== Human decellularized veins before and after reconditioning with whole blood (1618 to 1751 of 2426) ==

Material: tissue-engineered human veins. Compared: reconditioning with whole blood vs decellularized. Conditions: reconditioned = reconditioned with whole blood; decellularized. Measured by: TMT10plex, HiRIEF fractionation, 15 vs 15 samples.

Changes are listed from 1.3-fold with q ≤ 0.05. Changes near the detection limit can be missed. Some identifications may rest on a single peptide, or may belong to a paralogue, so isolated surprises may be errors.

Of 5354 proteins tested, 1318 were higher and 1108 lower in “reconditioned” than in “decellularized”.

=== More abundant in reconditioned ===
{"symbol": "HAGH", "accession": "Q16775", "name": "Hydroxyacylglutathione hydrolase, mitochondrial", "factor": "1.9x"}
{"symbol": "ENPP2", "accession": "Q13822", "name": "Autotaxin", "factor": "1.9x"}
{"symbol": "MAOB", "accession": "P27338", "name": "Amine oxidase [flavin-containing] B", "factor": "1.9x"}
{"symbol": "EPHX1", "accession": "P07099", "name": "Epoxide hydrolase 1", "factor": "1.9x"}
{"symbol": "UBQLN1", "accession": "Q9UMX0", "name": "Ubiquilin-1", "factor": "1.9x"}
{"symbol": "CLSTN1", "accession": "O94985", "name": "Calsyntenin-1", "factor": "1.9x"}
{"symbol": "PSMA7", "accession": "O14818", "name": "Proteasome subunit alpha type-7", "factor": "1.9x"}
{"symbol": "HSPBP1", "accession": "Q9NZL4", "name": "Hsp70-binding protein 1", "factor": "1.9x"}
{"symbol": "MIER1", "accession": "Q8N108", "name": "Mesoderm induction early response protein 1", "factor": "1.9x"}
{"symbol": "WDR77", "accession": "Q9BQA1", "name": "Methylosome protein WDR77", "factor": "1.9x"}
{"symbol": "PLSCR1", "accession": "O15162", "name": "Phospholipid scramblase 1", "factor": "1.9x"}
{"symbol": "CSNK1A1", "accession": "P48729", "name": "Casein kinase I isoform alpha", "factor": "1.9x"}
{"symbol": "NUP98", "accession": "P52948", "name": "Nuclear pore complex protein Nup98-Nup96", "factor": "1.9x"}
{"symbol": "ANXA2", "accession": "P07355", "name": "Annexin A2", "factor": "1.8x"}
{"symbol": "MPHOSPH6", "accession": "Q99547", "name": "M-phase phosphoprotein 6", "factor": "1.8x"}
{"symbol": "LRRC47", "accession": "Q8N1G4", "name": "Leucine-rich repeat-containing protein 47", "factor": "1.8x"}
{"symbol": "SDF2", "accession": "Q99470", "name": "Stromal cell-derived factor 2", "factor": "1.8x"}
{"symbol": "PRXL2B", "accession": "Q8TBF2", "name": "Prostamide/prostaglandin F synthase", "factor": "1.8x"}
{"symbol": "NIPSNAP3B", "accession": "Q9BS92", "name": "Protein NipSnap homolog 3B", "factor": "1.8x"}
{"symbol": "ANXA11", "accession": "P50995", "name": "Annexin A11", "factor": "1.8x"}
{"symbol": "GTF2F2", "accession": "P13984", "name": "General transcription factor IIF subunit 2", "factor": "1.8x"}
{"symbol": "ERP29", "accession": "P30040", "name": "Endoplasmic reticulum resident protein 29", "factor": "1.8x"}
{"symbol": "ABHD17B", "accession": "Q5VST6", "name": "Alpha/beta hydrolase domain-containing protein 17B", "factor": "1.8x"}
{"symbol": "UBE2O", "accession": "Q9C0C9", "name": "(E3-independent) E2 ubiquitin-conjugating enzyme", "factor": "1.8x"}
{"symbol": "MCM4", "accession": "P33991", "name": "DNA replication licensing factor MCM4", "factor": "1.8x"}
{"symbol": "ITGA2", "accession": "P17301", "name": "Integrin alpha-2", "factor": "1.8x"}
{"symbol": "PGM2", "accession": "Q96G03", "name": "Phosphopentomutase", "factor": "1.8x"}
{"symbol": "SCUBE1", "accession": "Q8IWY4", "name": "Signal peptide, CUB and EGF-like domain-containing protein 1", "factor": "1.8x"}
{"symbol": "TINAGL1", "accession": "Q9GZM7", "name": "Tubulointerstitial nephritis antigen-like", "factor": "1.8x"}
{"symbol": "CRLF3", "accession": "Q8IUI8", "name": "Cytokine receptor-like factor 3", "factor": "1.8x"}
{"symbol": "TSPAN33", "accession": "Q86UF1", "name": "Tetraspanin-33", "factor": "1.8x"}
{"symbol": "ABHD15", "accession": "Q6UXT9", "name": "Protein ABHD15", "factor": "1.8x"}
{"symbol": "GNG2", "accession": "P59768", "name": "Guanine nucleotide-binding protein G(I)/G(S)/G(O) subunit gamma-2", "factor": "1.8x"}
{"symbol": "REXO2", "accession": "Q9Y3B8", "name": "Oligoribonuclease, mitochondrial", "factor": "1.8x"}
{"symbol": "TPD52L2", "accession": "O43399", "name": "Tumor protein D54", "factor": "1.8x"}
{"symbol": "FADD", "accession": "Q13158", "name": "FAS-associated death domain protein", "factor": "1.8x"}
{"symbol": "CNIH4", "accession": "Q9P003", "name": "Protein cornichon homolog 4", "factor": "1.8x"}
{"symbol": "DTD1", "accession": "Q8TEA8", "name": "D-aminoacyl-tRNA deacylase 1", "factor": "1.8x"}
{"symbol": "DOK2", "accession": "O60496", "name": "Docking protein 2", "factor": "1.8x"}
{"symbol": "RTN2", "accession": "O75298", "name": "Reticulon-2", "factor": "1.8x"}
{"symbol": "COL4A6", "accession": "Q14031", "name": "Collagen alpha-6(IV) chain", "factor": "1.8x"}
{"symbol": "EPB41L3", "accession": "Q9Y2J2", "name": "Band 4.1-like protein 3", "factor": "1.8x"}
{"symbol": "HSPE1", "accession": "P61604", "name": "10 kDa heat shock protein, mitochondrial", "factor": "1.8x"}
{"symbol": "ATG3", "accession": "Q9NT62", "name": "Ubiquitin-like-conjugating enzyme ATG3", "factor": "1.8x"}
{"symbol": "PFAS", "accession": "O15067", "name": "Phosphoribosylformylglycinamidine synthase", "factor": "1.8x"}
{"symbol": "WASF3", "accession": "Q9UPY6", "name": "Actin-binding protein WASF3", "factor": "1.8x"}
{"symbol": "NFATC2", "accession": "Q13469", "name": "Nuclear factor of activated T-cells, cytoplasmic 2", "factor": "1.8x"}
{"symbol": "RAP1B", "accession": "P61224", "name": "Ras-related protein Rap-1b", "factor": "1.8x"}
{"symbol": "MAPRE2", "accession": "Q15555", "name": "Microtubule-associated protein RP/EB family member 2", "factor": "1.8x"}
{"symbol": "SLC1A3", "accession": "P43003", "name": "Excitatory amino acid transporter 1", "factor": "1.8x"}
{"symbol": "TNC", "accession": "P24821", "name": "Tenascin", "factor": "1.8x"}
{"symbol": "STAP1", "accession": "Q9ULZ2", "name": "Signal-transducing adaptor protein 1", "factor": "1.8x"}
{"symbol": "NR2F6", "accession": "P10588", "name": "Nuclear receptor subfamily 2 group F member 6", "factor": "1.8x"}
{"symbol": "CASQ1", "accession": "P31415", "name": "Calsequestrin-1", "factor": "1.8x"}
{"symbol": "PHKG2", "accession": "P15735", "name": "Phosphorylase b kinase gamma catalytic chain, liver/testis isoform", "factor": "1.8x"}
{"symbol": "TLN1", "accession": "Q9Y490", "name": "Talin-1", "factor": "1.8x"}
{"symbol": "RAVER1", "accession": "Q8IY67", "name": "Ribonucleoprotein PTB-binding 1", "factor": "1.8x"}
{"symbol": "NUP58", "accession": "Q9BVL2", "name": "Nucleoporin p58/p45", "factor": "1.8x"}
{"symbol": "CGNL1", "accession": "Q0VF96", "name": "Cingulin-like protein 1", "factor": "1.8x"}
{"symbol": "CCDC6", "accession": "Q16204", "name": "Coiled-coil domain-containing protein 6", "factor": "1.8x"}
{"symbol": "BET1L", "accession": "Q9NYM9", "name": "BET1-like protein", "factor": "1.8x"}
{"symbol": "APMAP", "accession": "Q9HDC9", "name": "Adipocyte plasma membrane-associated protein", "factor": "1.8x"}
{"symbol": "RAC2", "accession": "P15153", "name": "Ras-related C3 botulinum toxin substrate 2", "factor": "1.8x"}
{"symbol": "NME7", "accession": "Q9Y5B8", "name": "Nucleoside diphosphate kinase homolog 7", "factor": "1.8x"}
{"symbol": "PSMB5", "accession": "P28074", "name": "Proteasome subunit beta type-5", "factor": "1.7x"}
{"symbol": "IGKV3D-20", "accession": "A0A0C4DH25", "name": "Immunoglobulin kappa variable 3D-20", "factor": "1.7x"}
{"symbol": "NCF4", "accession": "Q15080", "name": "Neutrophil cytosol factor 4", "factor": "1.7x"}

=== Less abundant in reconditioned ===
{"gene": "NRBP2", "accession": "Q9NSY0", "name": "Nuclear receptor-binding protein 2", "factor": "1.4x"}
{"gene": "PCYT2", "accession": "Q99447", "name": "Ethanolamine-phosphate cytidylyltransferase", "factor": "1.4x"}
{"gene": "GTF3C4", "accession": "Q9UKN8", "name": "General transcription factor 3C polypeptide 4", "factor": "1.4x"}
{"gene": "PPP3CB", "accession": "P16298", "name": "Serine/threonine-protein phosphatase 2B catalytic subunit beta isoform", "factor": "1.4x"}
{"gene": "STK16", "accession": "O75716", "name": "Serine/threonine-protein kinase 16", "factor": "1.4x"}
{"gene": "EIF3F", "accession": "O00303", "name": "Eukaryotic translation initiation factor 3 subunit F", "factor": "1.4x"}
{"gene": "DCTN6", "accession": "O00399", "name": "Dynactin subunit 6", "factor": "1.4x"}
{"gene": "FAHD2B", "accession": "Q6P2I3", "name": "Oxaloacetate tautomerase FAHD2B, mitochondrial", "factor": "1.4x"}
{"gene": "ARHGAP5", "accession": "Q13017", "name": "Rho GTPase-activating protein 5", "factor": "1.4x"}
{"gene": "TJAP1", "accession": "Q5JTD0", "name": "Tight junction-associated protein 1", "factor": "1.4x"}
{"gene": "EIF3C", "accession": "Q99613", "name": "Eukaryotic translation initiation factor 3 subunit C", "factor": "1.4x"}
{"gene": "THYN1", "accession": "Q9P016", "name": "Thymocyte nuclear protein 1", "factor": "1.4x"}
{"gene": "RER1", "accession": "O15258", "name": "Protein RER1", "factor": "1.4x"}
{"gene": "ORC3", "accession": "Q9UBD5", "name": "Origin recognition complex subunit 3", "factor": "1.4x"}
{"gene": "TTC39C", "accession": "Q8N584", "name": "Tetratricopeptide repeat protein 39C", "factor": "1.4x"}
{"gene": "EMC8", "accession": "O43402", "name": "ER membrane protein complex subunit 8", "factor": "1.4x"}
{"gene": "SYAP1", "accession": "Q96A49", "name": "Synapse-associated protein 1", "factor": "1.4x"}
{"gene": "ATP6V1E1", "accession": "P36543", "name": "V-type proton ATPase subunit E 1", "factor": "1.4x"}
{"gene": "PXDC1", "accession": "Q5TGL8", "name": "PX domain-containing protein 1", "factor": "1.4x"}
{"gene": "USP46", "accession": "P62068", "name": "Ubiquitin carboxyl-terminal hydrolase 46", "factor": "1.4x"}
{"gene": "HNRNPUL2", "accession": "Q1KMD3", "name": "Heterogeneous nuclear ribonucleoprotein U-like protein 2", "factor": "1.4x"}
{"gene": "MYO9A", "accession": "B2RTY4", "name": "Unconventional myosin-IXa", "factor": "1.4x"}
{"gene": "RCC2", "accession": "Q9P258", "name": "Protein RCC2", "factor": "1.4x"}
{"gene": "H3C1", "accession": "P68431", "name": "Histone H3.1", "factor": "1.4x"}
{"gene": "SNX14", "accession": "Q9Y5W7", "name": "Sorting nexin-14", "factor": "1.4x"}
{"gene": "TBC1D17", "accession": "Q9HA65", "name": "TBC1 domain family member 17", "factor": "1.4x"}
{"gene": "RFLNB", "accession": "Q8N5W9", "name": "Refilin-B", "factor": "1.4x"}
{"gene": "MINDY1", "accession": "Q8N5J2", "name": "Ubiquitin carboxyl-terminal hydrolase MINDY-1", "factor": "1.4x"}
{"gene": "ADAM15", "accession": "Q13444", "name": "Disintegrin and metalloproteinase domain-containing protein 15", "factor": "1.4x"}
{"gene": "SYNE3", "accession": "Q6ZMZ3", "name": "Nesprin-3", "factor": "1.4x"}
{"gene": "USP38", "accession": "Q8NB14", "name": "Ubiquitin carboxyl-terminal hydrolase 38", "factor": "1.4x"}
{"gene": "GPS2", "accession": "Q13227", "name": "G protein pathway suppressor 2", "factor": "1.4x"}
{"gene": "TBC1D14", "accession": "Q9P2M4", "name": "TBC1 domain family member 14", "factor": "1.4x"}
{"gene": "GAN", "accession": "Q9H2C0", "name": "Gigaxonin", "factor": "1.4x"}
{"gene": "MTHFR", "accession": "P42898", "name": "Methylenetetrahydrofolate reductase (NADPH)", "factor": "1.4x"}
{"gene": "APPBP2", "accession": "Q92624", "name": "Amyloid protein-binding protein 2", "factor": "1.4x"}
{"gene": "SNRPD1", "accession": "P62314", "name": "Small nuclear ribonucleoprotein Sm D1", "factor": "1.4x"}
{"gene": "GABPB2", "accession": "Q8TAK5", "name": "GA-binding protein subunit beta-2", "factor": "1.4x"}
{"gene": "RNGTT", "accession": "O60942", "name": "mRNA-capping enzyme", "factor": "1.4x"}
{"gene": "TMX2", "accession": "Q9Y320", "name": "Thioredoxin-related transmembrane protein 2", "factor": "1.4x"}
{"gene": "LPP", "accession": "Q93052", "name": "Lipoma-preferred partner", "factor": "1.4x"}
{"gene": "ALDH1A2", "accession": "O94788", "name": "Retinal dehydrogenase 2", "factor": "1.4x"}
{"gene": "RAB3GAP2", "accession": "Q9H2M9", "name": "Rab3 GTPase-activating protein non-catalytic subunit", "factor": "1.4x"}
{"gene": "B3GNT9", "accession": "Q6UX72", "name": "UDP-GlcNAc:betaGal beta-1,3-N-acetylglucosaminyltransferase 9", "factor": "1.4x"}
{"gene": "PURB", "accession": "Q96QR8", "name": "Transcriptional regulator protein Pur-beta", "factor": "1.4x"}
{"gene": "WDFY2", "accession": "Q96P53", "name": "WD repeat and FYVE domain-containing protein 2", "factor": "1.4x"}
{"gene": "WASHC4", "accession": "Q2M389", "name": "WASH complex subunit 4", "factor": "1.4x"}
{"gene": "MAP1A", "accession": "P78559", "name": "Microtubule-associated protein 1A", "factor": "1.4x"}
{"gene": "DDRGK1", "accession": "Q96HY6", "name": "DDRGK domain-containing protein 1", "factor": "1.4x"}
{"gene": "NCALD", "accession": "P61601", "name": "Neurocalcin-delta", "factor": "1.4x"}
{"gene": "RPS24", "accession": "P62847", "name": "Small ribosomal subunit protein eS24", "factor": "1.4x"}
{"gene": "CNOT7", "accession": "Q9UIV1", "name": "CCR4-NOT transcription complex subunit 7", "factor": "1.4x"}
{"gene": "NDUFA2", "accession": "O43678", "name": "NADH dehydrogenase [ubiquinone] 1 alpha subcomplex subunit 2", "factor": "1.4x"}
{"gene": "IARS1", "accession": "P41252", "name": "Isoleucine--tRNA ligase, cytoplasmic", "factor": "1.4x"}
{"gene": "ERCC4", "accession": "Q92889", "name": "DNA repair endonuclease XPF", "factor": "1.4x"}
{"gene": "STX8", "accession": "Q9UNK0", "name": "Syntaxin-8", "factor": "1.4x"}
{"gene": "PRPH", "accession": "P41219", "name": "Peripherin", "factor": "1.4x"}
{"gene": "CD248", "accession": "Q9HCU0", "name": "Endosialin", "factor": "1.4x"}
{"gene": "CETN3", "accession": "O15182", "name": "Centrin-3", "factor": "1.4x"}
{"gene": "RSF1", "accession": "Q96T23", "name": "Remodeling and spacing factor 1", "factor": "1.4x"}
{"gene": "SPRYD7", "accession": "Q5W111", "name": "SPRY domain-containing protein 7", "factor": "1.4x"}
{"gene": "CCDC43", "accession": "Q96MW1", "name": "Coiled-coil domain-containing protein 43", "factor": "1.4x"}
{"gene": "TMEM41A", "accession": "Q96HV5", "name": "Transmembrane protein 41A", "factor": "1.4x"}
{"gene": "SLC25A4", "accession": "P12235", "name": "ADP/ATP translocase 1", "factor": "1.4x"}
{"gene": "TUBB", "accession": "P07437", "name": "Tubulin beta chain", "factor": "1.4x"}
{"gene": "TOR1A", "accession": "O14656", "name": "Torsin-1A", "factor": "1.4x"}
{"gene": "RPAP3", "accession": "Q9H6T3", "name": "RNA polymerase II-associated protein 3", "factor": "1.4x"}